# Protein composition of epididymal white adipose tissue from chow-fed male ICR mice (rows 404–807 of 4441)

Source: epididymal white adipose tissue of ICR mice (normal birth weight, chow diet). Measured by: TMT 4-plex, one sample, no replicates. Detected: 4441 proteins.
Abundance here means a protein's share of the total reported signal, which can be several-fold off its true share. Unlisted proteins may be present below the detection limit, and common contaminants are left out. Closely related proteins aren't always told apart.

gene_name,description,amount (ppm)
Acox3,Peroxisomal acyl-coenzyme A oxidase 3,610
Itga7,Integrin alpha-7,610
Hexb,Beta-hexosaminidase subunit beta,610
Cox4i1,"Cytochrome c oxidase subunit 4 isoform 1, mitochondrial",600
Rab2a,Ras-related protein Rab-2A,590
Ehd4,EH domain-containing protein 4,590
Capn1,Calpain-1 catalytic subunit,590
Ak1,Adenylate kinase isoenzyme 1,590
Tpt1,Translationally-controlled tumor protein,590
Mccc1,"Methylcrotonoyl-CoA carboxylase subunit alpha, mitochondrial",590
Yars1,"Tyrosine--tRNA ligase, cytoplasmic",590
Gsta3,Glutathione S-transferase A3,590
Cpa3,Mast cell carboxypeptidase A,590
H1-2,Histone H1.2,590
Basp1,Brain acid soluble protein 1,590
Ctsb,Cathepsin B,580
Gsta4,Glutathione S-transferase A4,580
Tecr,Very-long-chain enoyl-CoA reductase,580
Nedd4,E3 ubiquitin-protein ligase NEDD4,580
Myl9,Myosin regulatory light polypeptide 9,580
Phb1,Prohibitin 1,580
Nucb2,Nucleobindin-2,580
Vdac1,Non-selective voltage-gated ion channel VDAC1,580
Slc25a1,"Tricarboxylate transport protein, mitochondrial",580
Actr1a,Alpha-centractin,580
Aldh3b2/Aldh3b3,Aldehyde dehydrogenase family 3 member B2,580
Lman2,Vesicular integral-membrane protein VIP36,580
Hnrnpk,Heterogeneous nuclear ribonucleoprotein K,580
Pabpc1,Polyadenylate-binding protein 1,570
Ctsd,Cathepsin D,570
Nnt,"NAD(P) transhydrogenase, mitochondrial",570
Sord,Sorbitol dehydrogenase,570
Slc25a5,ADP/ATP translocase 2,570
Erp29,Endoplasmic reticulum resident protein 29,570
Bphl,Serine hydrolase BPHL,570
Fbln5,Fibulin-5,570
Lama5,Laminin subunit alpha-5,570
Hspb1,Heat shock protein beta-1,560
Lrpap1,Alpha-2-macroglobulin receptor-associated protein,560
Txndc5,Thioredoxin domain-containing protein 5,560
Rps24,Small ribosomal subunit protein eS24,560
Postn,Periostin,560
Gk,Glycerol kinase,560
Mrc1,Macrophage mannose receptor 1,560
Nampt,Nicotinamide phosphoribosyltransferase,560
Rab6a,Ras-related protein Rab-6A,560
Tpm3,Tropomyosin alpha-3 chain,560
Copg1,Coatomer subunit gamma-1,560
Aldh9a1,4-trimethylaminobutyraldehyde dehydrogenase,550
Vapa,Vesicle-associated membrane protein-associated protein A,550
Pfkl,"ATP-dependent 6-phosphofructokinase, liver type",550
Rars1,"Arginine--tRNA ligase, cytoplasmic",550
Psmc4,26S proteasome regulatory subunit 6B,550
Ak3,"GTP:AMP phosphotransferase AK3, mitochondrial",550
Ldhd,"Probable D-lactate dehydrogenase, mitochondrial",550
Capzb,F-actin-capping protein subunit beta,550
Erp44,Endoplasmic reticulum resident protein 44,550
St13,Hsc70-interacting protein,550
Mthfd1l,"Monofunctional C1-tetrahydrofolate synthase, mitochondrial",550
Samhd1,Deoxynucleoside triphosphate triphosphohydrolase SAMHD1,550
H2ac20/Hist2h2aa1/H2aj/…,Histone H2A type 2-C,550
Eea1,Early endosome antigen 1,540
Pmm2,Phosphomannomutase 2,540
Ddb1,DNA damage-binding protein 1,540
Acadm,"Medium-chain specific acyl-CoA dehydrogenase, mitochondrial",540
Asph,Aspartyl/asparaginyl beta-hydroxylase,540
Fth1,Ferritin heavy chain,540
Sdhb,"Succinate dehydrogenase [ubiquinone] iron-sulfur subunit, mitochondrial",540
Igkc,Immunoglobulin kappa constant,540
Chchd3,MICOS complex subunit Mic19,540
Rpl5,Large ribosomal subunit protein uL18,540
Syncrip,Heterogeneous nuclear ribonucleoprotein Q,540
Septin7,Septin-7,530
Cavin3,Caveolae-associated protein 3,530
Cd151,CD151 antigen,530
Hnrnpl,Heterogeneous nuclear ribonucleoprotein L,530
Nudc,Nuclear migration protein nudC,530
Dnajc3,DnaJ homolog subfamily C member 3,530
H2-K1,"H-2 class I histocompatibility antigen, K-D alpha chain",530
Arhgdia,Rho GDP-dissociation inhibitor 1,530
Phb2,Prohibitin-2,530
Lman1,Protein ERGIC-53,530
Dhdh,"Trans-1,2-dihydrobenzene-1,2-diol dehydrogenase",530
Psmc5,26S proteasome regulatory subunit 8,530
Rps6ka3,Ribosomal protein S6 kinase alpha-3,530
Snx2,Sorting nexin-2,530
Eif5a/Eif5a2,Eukaryotic translation initiation factor 5A-1,520
Ca1,Carbonic anhydrase 1,520
Actr3,Actin-related protein 3,520
Pa2g4,Proliferation-associated protein 2G4,520
Sntb1,Beta-1-syntrophin,520
Vwa5a,von Willebrand factor A domain-containing protein 5A,520
Decr1,"2,4-dienoyl-CoA reductase [(3E)-enoyl-CoA-producing], mitochondrial",520
Dnm1l,Dynamin-1-like protein,520
Ddx5,Probable ATP-dependent RNA helicase DDX5,520
Hebp1,Heme-binding protein 1,520
Rtn4,Reticulon-4,520
Pxdn,Peroxidasin homolog,520
Rab7a,Ras-related protein Rab-7a,510
Psat1,Phosphoserine aminotransferase,510
Enpp1,Ectonucleotide pyrophosphatase/phosphodiesterase family member 1,510
Cox5b,"Cytochrome c oxidase subunit 5B, mitochondrial",510
Psmd13,26S proteasome non-ATPase regulatory subunit 13,510
Niban1,Protein Niban 1,510
Npepps,Puromycin-sensitive aminopeptidase,500
Gspt1,Eukaryotic peptide chain release factor GTP-binding subunit ERF3A,500
Asl,Argininosuccinate lyase,500
Abhd14b,Putative protein-lysine deacylase ABHD14B,500
Alad,Delta-aminolevulinic acid dehydratase,500
Erap1,Endoplasmic reticulum aminopeptidase 1,500
Slc27a1,Long-chain fatty acid transport protein 1,500
Rtcb,RNA-splicing ligase RtcB homolog,490
Oat,"Ornithine aminotransferase, mitochondrial",490
Echs1,"Enoyl-CoA hydratase, mitochondrial",490
Rps2,Small ribosomal subunit protein uS5,490
Abcd2,ATP-binding cassette sub-family D member 2,490
Pura,Transcriptional activator protein Pur-alpha,490
Anxa7,Annexin A7,490
Echdc1,Ethylmalonyl-CoA decarboxylase,490
Slmap,Sarcolemmal membrane-associated protein,490
Cmpk1,UMP-CMP kinase,490
Snx6,Sorting nexin-6,490
Slc4a1,Band 3 anion transport protein,490
Psme2,Proteasome activator complex subunit 2,480
Dlst,"Dihydrolipoyllysine-residue succinyltransferase component of 2-oxoglutarate dehydrogenase complex, mitochondrial",480
Tomm70,Mitochondrial import receptor subunit TOM70,480
Gars1,Glycine--tRNA ligase,480
Dnpep,Aspartyl aminopeptidase,480
Ybx1,Y-box-binding protein 1,480
Ndufa10,"NADH dehydrogenase [ubiquinone] 1 alpha subcomplex subunit 10, mitochondrial",480
Rap1b,Ras-related protein Rap-1b,480
Kctd12,BTB/POZ domain-containing protein KCTD12,480
Crip1,Cysteine-rich protein 1,480
Tnks1bp1,182 kDa tankyrase-1-binding protein,480
Ctnna1,Catenin alpha-1,480
Pdia4,Protein disulfide-isomerase A4,480
Vps26a,Vacuolar protein sorting-associated protein 26A,480
Nme1,Nucleoside diphosphate kinase A,480
Tardbp,TAR DNA-binding protein 43,480
Nsfl1c,NSFL1 cofactor p47,480
Ywhah,14-3-3 protein eta,470
Ivd,"Isovaleryl-CoA dehydrogenase, mitochondrial",470
Vapb,Vesicle-associated membrane protein-associated protein B,470
Syap1,Synapse-associated protein 1,470
Tpr,Nucleoprotein TPR,470
Gpx3,Glutathione peroxidase 3,470
Etf1,Eukaryotic peptide chain release factor subunit 1,470
Cops4,COP9 signalosome complex subunit 4,470
Ran,GTP-binding nuclear protein Ran,470
Fdps,Farnesyl pyrophosphate synthase,470
Chdh,"Choline dehydrogenase, mitochondrial",470
Aldh7a1,Alpha-aminoadipic semialdehyde dehydrogenase,470
Ido1,"Indoleamine 2,3-dioxygenase 1",470
Rock2,Rho-associated protein kinase 2,460
Slc33a1,Acetyl-coenzyme A transporter 1,460
Otub1,Ubiquitin thioesterase OTUB1,460
Fkbp2,Peptidyl-prolyl cis-trans isomerase FKBP2,460
Hsp90b1,Endoplasmin,460
Pitpna,Phosphatidylinositol transfer protein alpha isoform,460
Letm1,Mitochondrial proton/calcium exchanger protein,460
Mpp1,55 kDa erythrocyte membrane protein,460
Rab5c,Ras-related protein Rab-5C,460
Fkbp4,Peptidyl-prolyl cis-trans isomerase FKBP4,460
Ube2n,Ubiquitin-conjugating enzyme E2 N,460
Sec13,Protein SEC13 homolog,460
Cpq,Carboxypeptidase Q,460
Sec23a,Protein transport protein Sec23A,460
Elob,Elongin-B,460
Gnas,Guanine nucleotide-binding protein G(s) subunit alpha isoforms short,460
Dnaja2,DnaJ homolog subfamily A member 2,460
Cdc42,Cell division control protein 42 homolog,450
Fah,Fumarylacetoacetase,450
Gpx5,Epididymal secretory glutathione peroxidase,450
Ctnnb1,Catenin beta-1,450
Lcn5,Epididymal-specific lipocalin-5,450
Rps3a,Small ribosomal subunit protein eS1,450
C8a,Complement component C8 alpha chain,450
Prkar2a,cAMP-dependent protein kinase type II-alpha regulatory subunit,450
Sod2,"Superoxide dismutase [Mn], mitochondrial",450
Chp1,Calcineurin B homologous protein 1,450
Aldh3a2,Aldehyde dehydrogenase family 3 member A2,450
Agpat2,1-acyl-sn-glycerol-3-phosphate acyltransferase beta,440
Psmd12,26S proteasome non-ATPase regulatory subunit 12,440
Clic4,Chloride intracellular channel protein 4,440
Ap1b1,AP-1 complex subunit beta-1,440
Fabp5,Fatty acid-binding protein 5,440
Hsdl2,Hydroxysteroid dehydrogenase-like protein 2,440
Npc2,NPC intracellular cholesterol transporter 2,440
Stt3a,Dolichyl-diphosphooligosaccharide--protein glycosyltransferase subunit STT3A,440
Rnpep,Aminopeptidase B,440
Dpysl3,Dihydropyrimidinase-related protein 3,440
Khsrp,Far upstream element-binding protein 2,440
Vat1,Synaptic vesicle membrane protein VAT-1 homolog,440
Sorbs2,Sorbin and SH3 domain-containing protein 2,430
Fam3c,Protein FAM3C,430
Efemp1,EGF-containing fibulin-like extracellular matrix protein 1,430
Stt3b,Dolichyl-diphosphooligosaccharide--protein glycosyltransferase subunit STT3B,430
Atic,Bifunctional purine biosynthesis protein ATIC,430
Hprt1,Hypoxanthine-guanine phosphoribosyltransferase,430
Sh3bgrl,Adapter Sh3bgrl,430
Eef1b,Elongation factor 1-beta,430
Gstm6,Glutathione S-transferase Mu 6,430
Cast,Calpastatin,430
Rps4x,Small ribosomal subunit protein eS4,430
Pcyox1,Prenylcysteine oxidase 1,430
Cmbl,Carboxymethylenebutenolidase homolog,430
Epb41,Protein 4.1,430
Rab14,Ras-related protein Rab-14,430
Nono,Non-POU domain-containing octamer-binding protein,430
Ndufa4,Cytochrome c oxidase subunit NDUFA4,420
Rhoa,Transforming protein RhoA,420
Txn,Thioredoxin,420
Hacd2,Very-long-chain (3R)-3-hydroxyacyl-CoA dehydratase 2,420
Esyt2,Extended synaptotagmin-2,420
Prep,Prolyl endopeptidase,420
Ap2b1,AP-2 complex subunit beta,420
Rras,Ras-related protein R-Ras,420
Ptges,Prostaglandin E synthase,420
Cnpy2,Protein canopy homolog 2,420
Acaa1a,"3-ketoacyl-CoA thiolase A, peroxisomal",420
Hnrnpu,Heterogeneous nuclear ribonucleoprotein U,420
Adam7,Disintegrin and metalloproteinase domain-containing protein 7,420
Ddx3y/D1Pas1,ATP-dependent RNA helicase DDX3Y,420
Ptpn11,Tyrosine-protein phosphatase non-receptor type 11,410
Cdo1,Cysteine dioxygenase type 1,410
Prkacb,cAMP-dependent protein kinase catalytic subunit beta,410
Timm44,Mitochondrial import inner membrane translocase subunit TIM44,410
Glrx3,Glutaredoxin-3,410
Atp6v1c1,V-type proton ATPase subunit C 1,410
Pgam1,Phosphoglycerate mutase 1,410
Pcbp1,Poly(rC)-binding protein 1,410
Vps29,Vacuolar protein sorting-associated protein 29,410
Mug1,Murinoglobulin-1,410
S100a10,Protein S100-A10,410
Itga6,Integrin alpha-6,410
Dysf,Dysferlin,410
Cycs,"Cytochrome c, somatic",410
Sae1,SUMO-activating enzyme subunit 1,410
Atp6v1e1,V-type proton ATPase subunit E 1,410
Dhx9,ATP-dependent RNA helicase A,400
Glo1,Lactoylglutathione lyase,400
Psma3,Proteasome subunit alpha type-3,400
Tars1,"Threonine--tRNA ligase 1, cytoplasmic",400
Psma5,Proteasome subunit alpha type-5,400
Dctn2,Dynactin subunit 2,400
Npm1,Nucleophosmin,400
Tagln2,Transgelin-2,400
Mecr,"Enoyl-[acyl-carrier-protein] reductase, mitochondrial",400
Slc25a31,ADP/ATP translocase 4,400
Fmo1,Flavin-containing monooxygenase 1,400
Ddt,D-dopachrome decarboxylase,400
Prpf8,Pre-mRNA-processing-splicing factor 8,400
Tpmt,Thiopurine S-methyltransferase,400
Snrnp70,U1 small nuclear ribonucleoprotein 70 kDa,400
Lrp1,Prolow-density lipoprotein receptor-related protein 1,400
Septin9,Septin-9,400
Suox,"Sulfite oxidase, mitochondrial",400
Tmed10,Transmembrane emp24 domain-containing protein 10,400
Arf5,ADP-ribosylation factor 5,400
Atp5po,"ATP synthase peripheral stalk subunit OSCP, mitochondrial",400
Strap,Serine-threonine kinase receptor-associated protein,400
Pfn1,Profilin-1,400
Lamb1,Laminin subunit beta-1,390
Rpl35a,Large ribosomal subunit protein eL33,390
Pacsin2,Protein kinase C and casein kinase substrate in neurons protein 2,390
Mpst,3-mercaptopyruvate sulfurtransferase,390
Ppp1ca,Serine/threonine-protein phosphatase PP1-alpha catalytic subunit,390
Vars1,Valine--tRNA ligase,390
Arhgap1,Rho GTPase-activating protein 1,390
Rps9,Small ribosomal subunit protein uS4,390
Fkbp5,Peptidyl-prolyl cis-trans isomerase FKBP5,390
Pgrmc2,Membrane-associated progesterone receptor component 2,390
Ipo5,Importin-5,390
Snx1,Sorting nexin-1,390
Arpc4,Actin-related protein 2/3 complex subunit 4,390
Mapk1,Mitogen-activated protein kinase 1,390
Napa,Alpha-soluble NSF attachment protein,390
Fscn1,Fascin,390
Nars1,"Asparagine--tRNA ligase, cytoplasmic",390
Comt,Catechol O-methyltransferase,380
Tpm2,Tropomyosin beta chain,380
Dennd4c,DENN domain-containing protein 4C,380
Ehhadh,Peroxisomal bifunctional enzyme,380
Acad11,Acyl-CoA dehydrogenase family member 11,380
Fetub,Fetuin-B,380
Csde1,Cold shock domain-containing protein E1,380
Add1,Alpha-adducin,380
Eci1,"Enoyl-CoA delta isomerase 1, mitochondrial",380
Ndufs2,"NADH dehydrogenase [ubiquinone] iron-sulfur protein 2, mitochondrial",380
Usp14,Ubiquitin carboxyl-terminal hydrolase 14,380
Smtn,Smoothelin,380
Hpcal1,Hippocalcin-like protein 1,380
Ide,Insulin-degrading enzyme,380
Pon3,Serum paraoxonase/lactonase 3,380
Serpina1f,Alpha-1-antitrypsin 1-6,380
Sars1,"Serine--tRNA ligase, cytoplasmic",380
Rad23b,UV excision repair protein RAD23 homolog B,380
Sgcd,Delta-sarcoglycan,380
Usp9x,Ubiquitin carboxyl-terminal hydrolase 9X,380
Glg1,Golgi apparatus protein 1,380
Nans,N-acetylneuraminate-9-phosphate synthase,380
Psmc6,26S proteasome regulatory subunit 10B,380
Ube2l3,Ubiquitin-conjugating enzyme E2 L3,380
Akt2,RAC-beta serine/threonine-protein kinase,380
Psmc1,26S proteasome regulatory subunit 4,380
Qdpr,Dihydropteridine reductase,370
Rab1b,Ras-related protein Rab-1B,370
Lonp1,"Lon protease homolog, mitochondrial",370
Adk,Adenosine kinase,370
Nipsnap3b,Protein NipSnap homolog 3B,370
Galnt2,Polypeptide N-acetylgalactosaminyltransferase 2,370
Slc2a3,"Solute carrier family 2, facilitated glucose transporter member 3",370
Ndufa9,"NADH dehydrogenase [ubiquinone] 1 alpha subcomplex subunit 9, mitochondrial",370
Plin3,Perilipin-3,370
Atp6v1b2,"V-type proton ATPase subunit B, brain isoform",370
Tmod3,Tropomodulin-3,370
Tinagl1,Tubulointerstitial nephritis antigen-like,370
Skp1,S-phase kinase-associated protein 1,370
Hnrnpa1,Heterogeneous nuclear ribonucleoprotein A1,370
Blvra,Biliverdin reductase A,370
Pex19,Peroxisomal biogenesis factor 19,370
Sh3glb2,Endophilin-B2,370
Pdha2,"Pyruvate dehydrogenase E1 component subunit alpha, testis-specific form, mitochondrial",370
Psmb5,Proteasome subunit beta type-5,370
Eif3l,Eukaryotic translation initiation factor 3 subunit L,360
Cav2,Caveolin-2,360
Dnajb11,DnaJ homolog subfamily B member 11,360
Adipoq,Adiponectin,360
Scd1,Acyl-CoA desaturase 1,360
Map1b,Microtubule-associated protein 1B,360
Marcks,Myristoylated alanine-rich C-kinase substrate,360
Niban2,Protein Niban 2,360
Acat2,"Acetyl-CoA acetyltransferase, cytosolic",360
Pitpnb,Phosphatidylinositol transfer protein beta isoform,360
Oplah,5-oxoprolinase,360
Maoa,Amine oxidase [flavin-containing] A,360
Lims1,LIM and senescent cell antigen-like-containing domain protein 1,360
Mup2,Major urinary protein 2,360
Srsf1,Serine/arginine-rich splicing factor 1,360
Oxct2a/Oxct2b,"Succinyl-CoA:3-ketoacid coenzyme A transferase 2A, mitochondrial",360
Cdc37,Hsp90 co-chaperone Cdc37,360
Impa1,Inositol monophosphatase 1,360
Myo6,Unconventional myosin-VI,360
Serpina1a/Serpina1c,Alpha-1-antitrypsin 1-1,360
Ogn,Mimecan,360
Rab18,Ras-related protein Rab-18,360
Pnp,Purine nucleoside phosphorylase,360
Agpat3,1-acyl-sn-glycerol-3-phosphate acyltransferase gamma,360
Sncg,Gamma-synuclein,350
C5,Complement C5,350
Ppp2ca,Serine/threonine-protein phosphatase 2A catalytic subunit alpha isoform,350
Rps10,Small ribosomal subunit protein eS10,350
Opa1,"Dynamin-like GTPase OPA1, mitochondrial",350
Plcd1,"1-phosphatidylinositol 4,5-bisphosphate phosphodiesterase delta-1",350
Mme,Neprilysin,350
Ppp5c,Serine/threonine-protein phosphatase 5,350
Hars1,"Histidine--tRNA ligase, cytoplasmic",350
Hsd17b12,Very-long-chain 3-oxoacyl-CoA reductase,350
Cse1l,Exportin-2,350
Cbr1,Carbonyl reductase [NADPH] 1,350
Ube2d3/Ube2d2,Ubiquitin-conjugating enzyme E2 D3,350
Capns1,Calpain small subunit 1,350
Tjp1,Tight junction protein 1,350
Gale,UDP-glucose 4-epimerase,350
Septin2,Septin-2,350
Acad9,"Complex I assembly factor ACAD9, mitochondrial",350
Sod3,Extracellular superoxide dismutase [Cu-Zn],350
Blmh,Bleomycin hydrolase,350
Slc3a2,Amino acid transporter heavy chain SLC3A2,350
Esd,S-formylglutathione hydrolase,350
Ptbp1,Polypyrimidine tract-binding protein 1,350
Lrrc59,Leucine-rich repeat-containing protein 59,350
Ptpa,Serine/threonine-protein phosphatase 2A activator,350
Kars1,Lysine--tRNA ligase,350
Acsf2,"Medium-chain acyl-CoA ligase ACSF2, mitochondrial",350
Gpx1,Glutathione peroxidase 1,350
Prdx3,"Thioredoxin-dependent peroxide reductase, mitochondrial",350
Oxsr1,Serine/threonine-protein kinase OSR1,350
Ppa2,"Inorganic pyrophosphatase 2, mitochondrial",350
Scfd1,Sec1 family domain-containing protein 1,350
Ndufs3,"NADH dehydrogenase [ubiquinone] iron-sulfur protein 3, mitochondrial",350
Gdi1,Rab GDP dissociation inhibitor alpha,340
Col4a1,Collagen alpha-1(IV) chain,340
Gusb,Beta-glucuronidase,340
Inmt,Indolethylamine N-methyltransferase,340
Alpl,"Alkaline phosphatase, tissue-nonspecific isozyme",340
C8b,Complement component C8 beta chain,340
Ltbp4,Latent-transforming growth factor beta-binding protein 4,340
Zmpste24,CAAX prenyl protease 1 homolog,340
Uba2,SUMO-activating enzyme subunit 2,340
Dync1i2,Cytoplasmic dynein 1 intermediate chain 2,340
Shmt2,"Serine hydroxymethyltransferase, mitochondrial",340
Coq9,"Ubiquinone biosynthesis protein COQ9, mitochondrial",340
Fkbp9,Peptidyl-prolyl cis-trans isomerase FKBP9,330
Ass1,Argininosuccinate synthase,330
Iqsec1,IQ motif and SEC7 domain-containing protein 1,330
Mapre1,Microtubule-associated protein RP/EB family member 1,330
Eml2,Echinoderm microtubule-associated protein-like 2,330
Tbcd,Tubulin-specific chaperone D,330
Parva,Alpha-parvin,330
Pepd,Xaa-Pro dipeptidase,330
Cops5,COP9 signalosome complex subunit 5,330
Eif2s3x,"Eukaryotic translation initiation factor 2 subunit 3, X-linked",330
Slc25a11,Mitochondrial 2-oxoglutarate/malate carrier protein,330